# Felis catus Perilipin (PLIN2)

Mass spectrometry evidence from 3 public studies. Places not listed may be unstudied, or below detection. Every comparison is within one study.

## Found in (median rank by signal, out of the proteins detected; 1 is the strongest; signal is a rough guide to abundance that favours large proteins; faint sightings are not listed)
- oocytes — rank 230 of 3200 (1 study)
- skeletal muscle — rank 560 of 2100 (1 study)
- renal cortex — rank 690 of 2600 (1 study)
- renal medulla — rank 1400 of 2400 (1 study)